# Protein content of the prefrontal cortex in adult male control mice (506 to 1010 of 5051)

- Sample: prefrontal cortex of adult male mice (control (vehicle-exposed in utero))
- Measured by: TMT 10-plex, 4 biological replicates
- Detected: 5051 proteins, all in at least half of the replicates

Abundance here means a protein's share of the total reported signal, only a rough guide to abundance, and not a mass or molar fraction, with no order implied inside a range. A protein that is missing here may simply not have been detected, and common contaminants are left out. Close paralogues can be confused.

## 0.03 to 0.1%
Abat (4-aminobutyrate aminotransferase, mitochondrial); Abce1 (ATP-binding cassette sub-family E member 1); Ablim1 (Actin-binding LIM protein 1); Abr (Active breakpoint cluster region-related protein); Acaa2 (3-ketoacyl-CoA thiolase, mitochondrial); Acad9 (Complex I assembly factor ACAD9, mitochondrial); Acadl (Long-chain specific acyl-CoA dehydrogenase, mitochondrial); Aco1 (Cytoplasmic aconitate hydratase); Acsl1 (Long-chain-fatty-acid--CoA ligase 1); Acsl6 (Long-chain-fatty-acid--CoA ligase 6); Actr10 (Actin-related protein 10); Actr1b (Beta-centractin); Actr2 (Actin-related protein 2); Adam22 (Disintegrin and metalloproteinase domain-containing protein 22); Adap1 (ArfGAP with dual PH domains 1); Adgrb1 (Adhesion G protein-coupled receptor B1); Afdn (Afadin); Ajm1 (Apical junction component 1 homolog); Ak5 (Adenylate kinase isoenzyme 5); Akr1a1 (Aldo-keto reductase family 1 member A1); Akr7a2 (Aflatoxin B1 aldehyde reductase member 2).
Aldh1b1 (Aldehyde dehydrogenase X, mitochondrial); Aldh2 (Aldehyde dehydrogenase, mitochondrial); Aldh6a1 (Methylmalonate-semialdehyde/malonate-semialdehyde dehydrogenase [acylating], mitochondrial); Anp32a (Acidic leucine-rich nuclear phosphoprotein 32 family member A); Anxa5 (Annexin A5); Ap1b1 (AP-1 complex subunit beta-1); Apoe (Apolipoprotein E); Appl1 (DCC-interacting protein 13-alpha); Arcn1 (Coatomer subunit delta); Arfgap1 (ADP-ribosylation factor GTPase-activating protein 1); Arhgef2 (Rho guanine nucleotide exchange factor 2); Arhgef7 (Rho guanine nucleotide exchange factor 7); Arpc3 (Actin-related protein 2/3 complex subunit 3); Asap1 (Arf-GAP with SH3 domain, ANK repeat and PH domain-containing protein 1); Asrgl1 (Isoaspartyl peptidase/L-asparaginase); Ass1 (Argininosuccinate synthase); Atad3a (ATPase family AAA domain-containing protein 3A); Atic (Bifunctional purine biosynthesis protein ATIC); Atl1 (Atlastin-1); Atp5f1e (ATP synthase F(1) complex subunit epsilon, mitochondrial); Atp5me (ATP synthase F(0) complex subunit e, mitochondrial).
Atp6v1g2 (V-type proton ATPase subunit G 2); Atxn10 (Ataxin-10); Bdh1 (D-beta-hydroxybutyrate dehydrogenase, mitochondrial); Bzw1 (eIF5-mimic protein 2); Ca2 (Carbonic anhydrase 2); Cadm2 (Cell adhesion molecule 2); Cadm3 (Cell adhesion molecule 3); Calb1 (Calbindin); Calb2 (Calretinin); Camk4 (Calcium/calmodulin-dependent protein kinase type IV); Cap2 (Adenylyl cyclase-associated protein 2); Caprin1 (Caprin-1); Capza2 (F-actin-capping protein subunit alpha-2); Cdh13 (Cadherin-13); Cdk5 (Cyclin-dependent kinase 5); Cdv3 (Protein CDV3); Celf2 (CUGBP Elav-like family member 2); Cend1 (Cell cycle exit and neuronal differentiation protein 1); Cep170 (Centrosomal protein of 170 kDa); Cfl2 (Cofilin-2); Chchd3 (MICOS complex subunit Mic19).
Cisd1 (CDGSH iron-sulfur domain-containing protein 1); Cit (Citron Rho-interacting kinase); Ckap4 (Cytoskeleton-associated protein 4); Clasp1 (CLIP-associating protein 1); Cnksr2 (Connector enhancer of kinase suppressor of ras 2); Cnrip1 (CB1 cannabinoid receptor-interacting protein 1); Copa (Coatomer subunit alpha); Copb2 (Coatomer subunit beta'); Cops4 (COP9 signalosome complex subunit 4); Coro1b (Coronin-1B); Coro2b (Coronin-2B); Cotl1 (Coactosin-like protein); Cox6b1 (Cytochrome c oxidase subunit 6B1); Cse1l (Exportin-2); Csrp1 (Cysteine and glycine-rich protein 1); Ctbp1 (C-terminal-binding protein 1); Ctnnd2 (Catenin delta-2); Cul3 (Cullin-3); Cul5 (Cullin-5); Dars1 (Aspartate--tRNA ligase, cytoplasmic); Dbnl (Drebrin-like protein).
Dclk2 (Serine/threonine-protein kinase DCLK2); Ddx1 (ATP-dependent RNA helicase DDX1); Ddx3x/D1Pas1 (ATP-dependent RNA helicase DDX3X); Dgkb (Diacylglycerol kinase beta); Dip2b (Disco-interacting protein 2 homolog B); Diras2 (GTP-binding protein Di-Ras2); Dlg1 (Disks large homolog 1); Dlg3 (Disks large homolog 3); Dlgap1 (Disks large-associated protein 1); Dmtn (Dematin); Dnm3 (Dynamin-3); Dpp3 (Dipeptidyl peptidase 3); Dpp6 (A-type potassium channel modulatory protein DPP6); Dync1i1 (Cytoplasmic dynein 1 intermediate chain 1); Dynll2 (Dynein light chain 2, cytoplasmic); Eef1b (Elongation factor 1-beta); Efhd2 (EF-hand domain-containing protein D2); Ehd3 (EH domain-containing protein 3); Eif2s1 (Eukaryotic translation initiation factor 2 subunit 1); Eif3c (Eukaryotic translation initiation factor 3 subunit C); Eif4g3 (Eukaryotic translation initiation factor 4 gamma 3).
Elob (Elongin-B); Epha4 (Ephrin type-A receptor 4); Etfa (Electron transfer flavoprotein subunit alpha, mitochondrial); Etfb (Electron transfer flavoprotein subunit beta); Exoc8 (Exocyst complex component 8); Fabp3 (Fatty acid-binding protein, heart); Fam136a (Protein FAM136A); Farsb (Phenylalanine--tRNA ligase beta subunit); Fbxo41 (F-box only protein 41); Fkbp4 (Peptidyl-prolyl cis-trans isomerase FKBP4); Flot2 (Flotillin-2); Fubp1 (Far upstream element-binding protein 1); Fus (RNA-binding protein FUS); Gabbr1 (Gamma-aminobutyric acid type B receptor subunit 1); Gabra1 (Gamma-aminobutyric acid receptor subunit alpha-1); Gad2 (Glutamate decarboxylase 2); Ganab (Neutral alpha-glucosidase AB); Gars1 (Glycine--tRNA ligase); Gatd3 (Glutamine amidotransferase-like class 1 domain-containing protein 3, mitochondrial); Gdap1 (Ganglioside-induced differentiation-associated protein 1); Gk (Glycerol kinase).
Glg1 (Golgi apparatus protein 1); Glo1 (Lactoylglutathione lyase); Gmps (GMP synthase [glutamine-hydrolyzing]); Gna11 (Guanine nucleotide-binding protein subunit alpha-11); Gnaz (Guanine nucleotide-binding protein G(z) subunit alpha); Gnb5 (Guanine nucleotide-binding protein subunit beta-5); Gpd1l (Glycerol-3-phosphate dehydrogenase 1-like protein); Gphn (Gephyrin); Gpm6b (Neuronal membrane glycoprotein M6-b); Gpr158 (Metabotropic glycine receptor); Gps1 (COP9 signalosome complex subunit 1); Grb2 (Growth factor receptor-bound protein 2); Grin2b (Glutamate receptor ionotropic, NMDA 2B); Gripap1 (GRIP1-associated protein 1); Grk2 (Beta-adrenergic receptor kinase 1); Grm2 (Metabotropic glutamate receptor 2); Grm3 (Metabotropic glutamate receptor 3); Grpel1 (GrpE protein homolog 1, mitochondrial); Gsk3b (Glycogen synthase kinase-3 beta); Gstm5 (Glutathione S-transferase Mu 5); Gstp1/Gstp2 (Glutathione S-transferase P 1).
H1-3 (Histone H1.3); H2ax (Histone H2AX); Hadha (Trifunctional enzyme subunit alpha, mitochondrial); Hadhb (Trifunctional enzyme subunit beta, mitochondrial); Hapln1 (Hyaluronan and proteoglycan link protein 1); Hars1 (Histidine--tRNA ligase, cytoplasmic); Hbb-b2 (Hemoglobin subunit beta-2); Hdlbp (Vigilin); Hectd4 (HECT domain E3 ubiquitin protein ligase 4); Hnrnpa0 (Heterogeneous nuclear ribonucleoprotein A0); Hnrnpa1 (Heterogeneous nuclear ribonucleoprotein A1); Hnrnpa3 (Heterogeneous nuclear ribonucleoprotein A3); Hnrnpc (Heterogeneous nuclear ribonucleoproteins C1/C2); Hp1bp3 (Heterochromatin protein 1-binding protein 3); Hspa2 (Heat shock-related 70 kDa protein 2); Htt (Huntingtin); Iars2 (Isoleucine--tRNA ligase, mitochondrial); Idh1 (Isocitrate dehydrogenase [NADP] cytoplasmic); Idh2 (Isocitrate dehydrogenase [NADP], mitochondrial); Ipo5 (Importin-5); Iqsec2 (IQ motif and SEC7 domain-containing protein 2).
Ivd (Isovaleryl-CoA dehydrogenase, mitochondrial); Kalrn (Kalirin); Kars1 (Lysine--tRNA ligase); Kif3b (Kinesin-like protein KIF3B); Klc2 (Kinesin light chain 2); Ktn1 (Kinectin); Lamb2 (Laminin subunit beta-2); Lap3 (Cytosol aminopeptidase); Letm1 (Mitochondrial proton/calcium exchanger protein); Lmnb2 (Lamin-B2); Lmo7 (LIM domain only 7); Lonp1 (Lon protease homolog, mitochondrial); Lrrc7 (Leucine-rich repeat-containing protein 7); Lta4h (Leukotriene A-4 hydrolase); Madd (MAP kinase-activating death domain protein); Mag (Myelin-associated glycoprotein); Maob (Amine oxidase [flavin-containing] B); Map1lc3a/Map1lc3b (Microtubule-associated protein 1 light chain 3 alpha); Map2k4 (Dual specificity mitogen-activated protein kinase kinase 4); Map7d2 (MAP7 domain-containing protein 2); Mapre2 (Microtubule-associated protein RP/EB family member 2).
Mars1 (Methionine--tRNA ligase, cytoplasmic); Mog (Myelin-oligodendrocyte glycoprotein); Msn (Moesin); Mt3 (Metallothionein-3); Mtarc2 (Mitochondrial amidoxime reducing component 2); Mtcl3 (Microtubule cross-linking factor 3); Mthfd1l (Monofunctional C1-tetrahydrofolate synthase, mitochondrial); Myh11 (Myosin-11); Ndrg2 (Protein NDRG2); Ndufa7 (NADH dehydrogenase [ubiquinone] 1 alpha subcomplex subunit 7); Ndufa8 (NADH dehydrogenase [ubiquinone] 1 alpha subcomplex subunit 8); Ndufb10 (NADH dehydrogenase [ubiquinone] 1 beta subcomplex subunit 10); Ndufs2 (NADH dehydrogenase [ubiquinone] iron-sulfur protein 2, mitochondrial); Ndufs3 (NADH dehydrogenase [ubiquinone] iron-sulfur protein 3, mitochondrial); Necap1 (Adaptin ear-binding coat-associated protein 1); Nf1 (Neurofibromin); Ngef (Ephexin-1); Nipsnap2 (Protein NipSnap homolog 2); Nptx1 (Neuronal pentraxin-1); Nsfl1c (NSFL1 cofactor p47); Nudc (Nuclear migration protein nudC).
Oga (Protein O-GlcNAcase); Ogdhl (Oxoglutarate dehydrogenase-like); Ogt (UDP-N-acetylglucosamine--peptide N-acetylglucosaminyltransferase 110 kDa subunit); Ola1 (Obg-like ATPase 1); Osbpl1a (Oxysterol-binding protein-related protein 1); Otub1 (Ubiquitin thioesterase OTUB1); Pa2g4 (Proliferation-associated protein 2G4); Pacs1 (Phosphofurin acidic cluster sorting protein 1); Paics (Bifunctional phosphoribosylaminoimidazole carboxylase/phosphoribosylaminoimidazole succinocarboxamide synthetase); Pak1 (Serine/threonine-protein kinase PAK 1); Pak3 (Serine/threonine-protein kinase PAK 3); Park7 (Parkinson disease protein 7 homolog); Pcbp1 (Poly(rC)-binding protein 1); Pcca (Propionyl-CoA carboxylase alpha chain, mitochondrial); Pcdh1 (Protocadherin 1); Pfn2 (Profilin-2); Pgd (6-phosphogluconate dehydrogenase, decarboxylating); Phgdh (D-3-phosphoglycerate dehydrogenase); Phyhipl (Phytanoyl-CoA hydroxylase-interacting protein-like); Pip4k2b (Phosphatidylinositol 5-phosphate 4-kinase type-2 beta); Pip5k1c (Phosphatidylinositol 4-phosphate 5-kinase type-1 gamma).
Plcl2 (Inactive phospholipase C-like protein 2); Plpp3 (Phospholipid phosphatase 3); Pls3 (Plastin-3); Plxna1 (Plexin-A1); Ppm1a (Protein phosphatase 1A); Ppp1r12a (Protein phosphatase 1 regulatory subunit 12A); Ppp1r7 (Protein phosphatase 1 regulatory subunit 7); Ppp1r9b (Neurabin-2); Ppp2cb (Serine/threonine-protein phosphatase 2A catalytic subunit beta isoform); Ppp2r2a (Serine/threonine-protein phosphatase 2A 55 kDa regulatory subunit B alpha isoform); Ppp5c (Serine/threonine-protein phosphatase 5); Prdx5 (Peroxiredoxin-5, mitochondrial); Prkar2b (cAMP-dependent protein kinase type II-beta regulatory subunit); Prmt1 (Protein arginine N-methyltransferase 1); Prps1 (Ribose-phosphate pyrophosphokinase 1); Prrc2c (Protein PRRC2C); Psma1 (Proteasome subunit alpha type-1); Psma6 (Proteasome subunit alpha type-6); Psmc4 (26S proteasome regulatory subunit 6B); Psmd12 (26S proteasome non-ATPase regulatory subunit 12); Psmd3 (26S proteasome non-ATPase regulatory subunit 3).
Ptges3 (Prostaglandin E synthase 3); Ptk2 (Focal adhesion kinase 1); Ptk2b (Protein-tyrosine kinase 2-beta); Ptn (Pleiotrophin); Ptpn11 (Tyrosine-protein phosphatase non-receptor type 11); Pzp (Pregnancy zone protein); Qdpr (Dihydropteridine reductase); Rab11b/Rab11a (Ras-related protein Rab-11B); Rab14 (Ras-related protein Rab-14); Rab2a (Ras-related protein Rab-2A); Rab35 (Ras-related protein Rab-35); Rab3gap2 (Rab3 GTPase-activating protein non-catalytic subunit); Rab6a (Ras-related protein Rab-6A); Rabgap1 (Rab GTPase-activating protein 1); Rack1 (Small ribosomal subunit protein RACK1); Rala (Ras-related protein Ral-A); Ran (GTP-binding nuclear protein Ran); Ranbp1 (Ran-specific GTPase-activating protein); Ranbp2 (E3 SUMO-protein ligase RanBP2); Rap1b (Ras-related protein Rap-1b); Rapgef2 (Rap guanine nucleotide exchange factor 2).
Rbmx (RNA-binding motif protein, X chromosome); Rdx (Radixin); Reep2 (Receptor expression-enhancing protein 2); Rheb (GTP-binding protein Rheb); Rims1 (Regulating synaptic membrane exocytosis protein 1); Rnf214 (RING finger protein 214); Rogdi (Protein rogdi homolog); Rpl12 (Large ribosomal subunit protein uL11); Rpl6 (Large ribosomal subunit protein eL6); Rpl7 (Large ribosomal subunit protein uL30); Rpl7a (Large ribosomal subunit protein eL8); Rps13 (Small ribosomal subunit protein uS15); Rps15a (Small ribosomal subunit protein uS8); Rps16 (Small ribosomal subunit protein uS9); Rps18 (Small ribosomal subunit protein uS13); Rps19 (Small ribosomal subunit protein eS19); Rps4x (Small ribosomal subunit protein eS4); Rps6 (Small ribosomal subunit protein eS6); Rps8 (Small ribosomal subunit protein eS8); Rrbp1 (Ribosome-binding protein 1); Rtcb (RNA-splicing ligase RtcB homolog).
Rtn4 (Reticulon-4); RTRAF (RNA transcription, translation and transport factor protein); Rufy3 (Protein RUFY3); Safb (Scaffold attachment factor B1); Scg2 (Secretogranin-2); Sec22b (Vesicle-trafficking protein SEC22b); Sec31a (Protein transport protein Sec31A); Septin3 (Neuronal-specific septin-3); Septin9 (Septin-9); Serbp1 (SERPINE1 mRNA-binding protein 1); Sfxn5 (Sideroflexin-5); Sh3bgrl3 (SH3 domain-binding glutamic acid-rich-like protein 3); Sh3gl1 (Endophilin-A2); Sh3glb2 (Endophilin-B2); Sipa1l1 (Signal-induced proliferation-associated 1-like protein 1); Sirpa (Tyrosine-protein phosphatase non-receptor type substrate 1); Sirt2 (NAD-dependent protein deacetylase sirtuin-2); Skt (Sickle tail protein); Slc17a7 (Vesicular glutamate transporter 1); Slc25a5 (ADP/ATP translocase 2); Slc4a4 (Electrogenic sodium bicarbonate cotransporter 1).
Slc6a1 (Sodium- and chloride-dependent GABA transporter 1); Slc6a11 (Sodium- and chloride-dependent GABA transporter 3); Slc8a1 (Sodium/calcium exchanger 1); Slc8a2 (Sodium/calcium exchanger 2); Slk (STE20-like serine/threonine-protein kinase); Sncb (Beta-synuclein); Snd1 (Staphylococcal nuclease domain-containing protein 1); Snph (Syntaphilin); Snrpb2 (U2 small nuclear ribonucleoprotein B''); Snx3 (Sorting nexin-3); Snx6 (Sorting nexin-6); Sorbs2 (Sorbin and SH3 domain-containing protein 2); Specc1 (Cytospin-B); Sptbn4 (Spectrin beta chain); Srgap3 (SLIT-ROBO Rho GTPase-activating protein 3); Srsf3 (Serine/arginine-rich splicing factor 3); Ssb (Lupus La protein homolog); St13 (Hsc70-interacting protein); Strn (Striatin); Stx1a (Syntaxin-1A); Suclg1 (Succinate--CoA ligase [ADP/GDP-forming] subunit alpha, mitochondrial).
Sv2b (Synaptic vesicle glycoprotein 2B); Synpo (Synaptopodin); Tagln (Transgelin); Tbcb (Tubulin-folding cofactor B); Thop1 (Thimet oligopeptidase); Thy1 (Thy-1 membrane glycoprotein); Tnks1bp1 (182 kDa tankyrase-1-binding protein); Tuba4a (Tubulin alpha-4A chain); Tubb5 (Tubulin beta-5 chain); Txn (Thioredoxin); Ubap2l (Ubiquitin-associated protein 2-like); Ube2n (Ubiquitin-conjugating enzyme E2 N); Ube2o ((E3-independent) E2 ubiquitin-conjugating enzyme UBE2O); Ube2v2 (Ubiquitin-conjugating enzyme E2 variant 2); Ube3a (Ubiquitin-protein ligase E3A); Ugp2 (UTP--glucose-1-phosphate uridylyltransferase); Uqcrh (Cytochrome b-c1 complex subunit 6, mitochondrial); Uso1 (General vesicular transport factor p115); Vars1 (Valine--tRNA ligase); Vat1l (Synaptic vesicle membrane protein VAT-1 homolog-like); Vcan (Versican core protein).
Vdac3 (Non-selective voltage-gated ion channel VDAC3); Vps13c (Intermembrane lipid transfer protein VPS13C); Vps35 (Vacuolar protein sorting-associated protein 35); Wdr37 (WD repeat-containing protein 37); Wdr47 (WD repeat-containing protein 47); Xpnpep1 (Xaa-Pro aminopeptidase 1); Xpo1 (Exportin-1); Ykt6 (Synaptobrevin homolog YKT6).

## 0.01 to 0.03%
Acot9/Acot10 (Acyl-coenzyme A thioesterase 9, mitochondrial); Actn2 (Alpha-actinin-2); Adh5 (Alcohol dehydrogenase class-3); Ahsa1 (Activator of 90 kDa heat shock protein ATPase homolog 1); Anks1b (Ankyrin repeat and sterile alpha motif domain-containing protein 1B); Anxa7 (Annexin A7); Ap1g1 (AP-1 complex subunit gamma-1); Apmap (Adipocyte plasma membrane-associated protein); Apoa1 (Apolipoprotein A-I); Arhgap1 (Rho GTPase-activating protein 1); Arhgap26 (Rho GTPase-activating protein 26); Arhgap32 (Rho GTPase-activating protein 32); Arhgap35 (Rho GTPase-activating protein 35); Arhgdia (Rho GDP-dissociation inhibitor 1); Arpc5l (Actin-related protein 2/3 complex subunit 5-like protein); Atxn2l (Ataxin-2-like protein); Auh (Methylglutaconyl-CoA hydratase, mitochondrial); Btbd8 (BTB/POZ domain-containing protein 8); Cab39 (Calcium-binding protein 39); Camkk2 (Calcium/calmodulin-dependent protein kinase kinase 2); Ccdc88a (Girdin); Cdc42 (Cell division control protein 42 homolog); Cenpv (Centromere protein V).
Chl1 (Neural cell adhesion molecule L1-like protein); Clu (Clusterin); Cntn2 (Contactin-2); Cntnap1 (Contactin-associated protein 1); Cpe (Carboxypeptidase E); Ctnna1 (Catenin alpha-1); Ctnnd1 (Catenin delta-1); Cttnbp2 (Cortactin-binding protein 2); Cul1 (Cullin-1); Cyc1 (Cytochrome c1, heme protein, mitochondrial); Cyrib (CYFIP-related Rac1 interactor B); Dbi (Acyl-CoA-binding protein); Ddah1 (N(G),N(G)-dimethylarginine dimethylaminohydrolase 1); Ddx39b (Spliceosome RNA helicase Ddx39b); Dlgap3 (Disks large-associated protein 3); Dnajc11 (DnaJ homolog subfamily C member 11); Dnajc5 (DnaJ homolog subfamily C member 5); Dync1li2 (Cytoplasmic dynein 1 light intermediate chain 2); Eif2s3x (Eukaryotic translation initiation factor 2 subunit 3, X-linked); Eif3l (Eukaryotic translation initiation factor 3 subunit L); Eif4g1 (Eukaryotic translation initiation factor 4 gamma 1); Elavl2 (ELAV-like protein 2); Epm2aip1 (EPM2A-interacting protein 1).
Epn1 (Epsin-1); Eps15l1 (Epidermal growth factor receptor substrate 15-like 1); Etfdh (Electron transfer flavoprotein-ubiquinone oxidoreductase, mitochondrial); Exoc2 (Exocyst complex component 2); Fabp5 (Fatty acid-binding protein 5); Farp1 (FERM, ARHGEF and pleckstrin domain-containing protein 1); Gak (Cyclin-G-associated kinase); Gas7 (Growth arrest-specific protein 7); Gcn1 (Stalled ribosome sensor GCN1); Git1 (ARF GTPase-activating protein GIT1); Gm49804 (Small ribosomal subunit protein eS10); Gucy1a2 (Guanylate cyclase 1, soluble, alpha 2); Hmgb1 (High mobility group protein B1); Igsf8 (Immunoglobulin superfamily member 8); Inpp4a (Inositol polyphosphate-4-phosphatase type I A); Itpka (Inositol-trisphosphate 3-kinase A); Kiaa1671 (Uncharacterized protein KIAA1671); Lancl2 (LanC-like protein 2); Lars1 (Leucine--tRNA ligase, cytoplasmic); Ly6h (Lymphocyte antigen 6H); Macroh2a2 (Core histone macro-H2A.2); Marcksl1 (MARCKS-related protein); Mark3 (MAP/microtubule affinity-regulating kinase 3).
Mfn2 (Mitofusin-2); Mgll (Monoglyceride lipase); Mif (Macrophage migration inhibitory factor); Ndufa12 (NADH dehydrogenase [ubiquinone] 1 alpha subcomplex subunit 12); Ndufa2 (NADH dehydrogenase [ubiquinone] 1 alpha subcomplex subunit 2); Ndufs6 (NADH dehydrogenase [ubiquinone] iron-sulfur protein 6, mitochondrial); Ndufs8 (NADH dehydrogenase [ubiquinone] iron-sulfur protein 8, mitochondrial); Nipsnap1 (Protein NipSnap homolog 1); Nos1 (Nitric oxide synthase 1); Nova2 (RNA-binding protein Nova-2); Nras (GTPase NRas); Nrgn (Neurogranin); Pcmt1 (Protein-L-isoaspartate(D-aspartate) O-methyltransferase); Pdap1 (28 kDa heat- and acid-stable phosphoprotein); Pde1b (Dual specificity calcium/calmodulin-dependent 3',5'-cyclic nucleotide phosphodiesterase 1B); Pdhx (Pyruvate dehydrogenase protein X component, mitochondrial); Pdxp (Chronophin); Pfdn1 (Prefoldin subunit 1); Pgp (Glycerol-3-phosphate phosphatase); Phyhip (Phytanoyl-CoA hydroxylase-interacting protein); Pkp4 (Plakophilin-4); Plppr4 (Phospholipid phosphatase-related protein type 4); Ppa1 (Inorganic pyrophosphatase).
Ppp1ca (Serine/threonine-protein phosphatase PP1-alpha catalytic subunit); Ppp1r21 (Protein phosphatase 1 regulatory subunit 21); Prkar1a (cAMP-dependent protein kinase type I-alpha regulatory subunit); Prkcsh (Glucosidase 2 subunit beta); Psma4 (Proteasome subunit alpha type-4); Psmb5 (Proteasome subunit beta type-5); Psmc3 (26S proteasome regulatory subunit 6A); Pspc1 (Paraspeckle component 1); Ptma (Prothymosin alpha); Ptprs (Receptor-type tyrosine-protein phosphatase S); Rab3a (Ras-related protein Rab-3A); Rabep1 (Rab GTPase-binding effector protein 1); Rap1gap (Rap1 GTPase-activating protein 1); Rap1gap2 (Rap1 GTPase-activating protein 2); Rhob (Rho-related GTP-binding protein RhoB); Rpl13a (Large ribosomal subunit protein uL13); Rpl17 (Large ribosomal subunit protein uL22); Rpl27 (Large ribosomal subunit protein eL27); Rpl37 (Large ribosomal subunit protein eL37); Rpl5 (Large ribosomal subunit protein uL18); Rps9 (Small ribosomal subunit protein uS4); Scamp5 (Secretory carrier-associated membrane protein 5); Sccpdh (Saccharopine dehydrogenase-like oxidoreductase).
Sgip1 (SH3-containing GRB2-like protein 3-interacting protein 1); Sh3gl3 (Endophilin-A3); Slc25a18 (Mitochondrial glutamate carrier 2); Slc32a1 (Vesicular inhibitory amino acid transporter); Snrpd2 (Small nuclear ribonucleoprotein Sm D2); Snx1 (Sorting nexin-1); Snx2 (Sorting nexin-2); Sptb (Spectrin beta chain, erythrocytic); Srpk2 (SRSF protein kinase 2); Stam (Signal transducing adapter molecule 1); Sugt1 (Protein SGT1 homolog); Tars1 (Threonine--tRNA ligase 1, cytoplasmic); Thrap3 (Thyroid hormone receptor-associated protein 3); Timm44 (Mitochondrial import inner membrane translocase subunit TIM44); Tnc (Tenascin); Tpm3 (Tropomyosin alpha-3 chain); Trap1 (Heat shock protein 75 kDa, mitochondrial); Trim28 (Transcription intermediary factor 1-beta); Ube2m (NEDD8-conjugating enzyme Ubc12); Usp7 (Ubiquitin carboxyl-terminal hydrolase 7); Vamp2/Vamp3 (Vesicle-associated membrane protein 2); Vps29 (Vacuolar protein sorting-associated protein 29); Wars1 (Tryptophan--tRNA ligase, cytoplasmic).
Wasf1 (Actin-binding protein WASF1); Xpo7 (Exportin-7).